# Pseudomonas aeruginosa PA1615 – Probable lipase

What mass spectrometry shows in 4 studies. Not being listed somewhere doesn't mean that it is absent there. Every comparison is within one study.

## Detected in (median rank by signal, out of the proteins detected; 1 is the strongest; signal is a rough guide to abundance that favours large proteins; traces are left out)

  cultured cells: #1300 of 3100 (4 studies, 1100 to 1800)
  cultured cells (Pseudomonas aeruginosa with Pseudomonas phage phiKZ): #1400 of 3300 (1 study)

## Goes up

  Pseudomonas aeruginosa clinical isolate LESB58 grown in cation-adjusted Mueller-Hinton broth | hydrogen peroxide (2 h) vs untreated 2 h control | 1.9-fold (n=4)
  Pseudomonas aeruginosa clinical isolate LESB58 grown in cation-adjusted Mueller-Hinton broth | carbenicillin (4 h) vs untreated 4 h control | 2.7-fold (n=4)